**Basic membrane protein A2 Immunodominant antigen P39 (bmpA), Rhizobium favelukesii [W6RUW2]**

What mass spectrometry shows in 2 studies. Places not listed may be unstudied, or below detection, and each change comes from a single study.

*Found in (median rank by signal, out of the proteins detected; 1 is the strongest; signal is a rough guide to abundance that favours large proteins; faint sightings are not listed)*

* cultured cells	rank 180 of 3300 (1 study)

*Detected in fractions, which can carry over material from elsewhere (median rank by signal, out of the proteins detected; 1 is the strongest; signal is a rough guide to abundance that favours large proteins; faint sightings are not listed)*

* cultured cells, culture medium	rank 34 of 1000 (1 study)
* cultured cells, cytosol	rank 59 of 1800 (1 study)
* cultured cells, membranes	rank 710 of 2800 (1 study)